== Streptococcus pneumoniae SPD_1778 (Competence-induced protein Ccs50) ==

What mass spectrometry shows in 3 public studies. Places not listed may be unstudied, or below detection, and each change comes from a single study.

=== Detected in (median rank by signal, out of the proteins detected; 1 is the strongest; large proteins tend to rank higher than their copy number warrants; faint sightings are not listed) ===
• cultured cells; rank 590 of 1300 (1 study)

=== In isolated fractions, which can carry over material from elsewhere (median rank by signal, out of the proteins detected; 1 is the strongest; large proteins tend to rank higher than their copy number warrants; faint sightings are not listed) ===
• cultured cells, extracellular vesicles; rank 200 of 660 (1 study)

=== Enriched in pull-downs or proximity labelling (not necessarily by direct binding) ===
• GpsB-FLAG pull-down vs untagged wild-type mock pull-down — anti-FLAG pull-downs from formaldehyde-crosslinked Streptococcus pneumoniae D39 cells grown in BHI medium — 2.9× (n=3)